# NCU08389 (60S ribosomal protein L20), Neurospora crassa [V5IQT8]

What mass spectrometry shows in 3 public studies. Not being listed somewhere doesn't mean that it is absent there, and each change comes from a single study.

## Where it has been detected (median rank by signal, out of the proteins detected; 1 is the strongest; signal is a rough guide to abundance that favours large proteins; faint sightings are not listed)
• cultured cells  #66 of 3200 (2 studies, 47 to 85)
• mycelium  #270 of 3600 (1 study)
• conidia  #350 of 3600 (1 study)